JEQ12_015732 (Aldo-keto reductase family 1 member B1) in Ovis aries [A0A836AH49]

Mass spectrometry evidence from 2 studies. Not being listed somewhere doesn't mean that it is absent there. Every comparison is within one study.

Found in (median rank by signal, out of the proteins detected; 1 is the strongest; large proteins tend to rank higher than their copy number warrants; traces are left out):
sperm; rank 120 of 580 (1 study)

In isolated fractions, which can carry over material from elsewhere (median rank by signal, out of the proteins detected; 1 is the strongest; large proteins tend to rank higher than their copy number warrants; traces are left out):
amniotic epithelial cells, microvesicle-depleted culture medium; rank 340 of 2100 (1 study)
amniotic epithelial cells, culture medium; rank 510 of 2400 (1 study)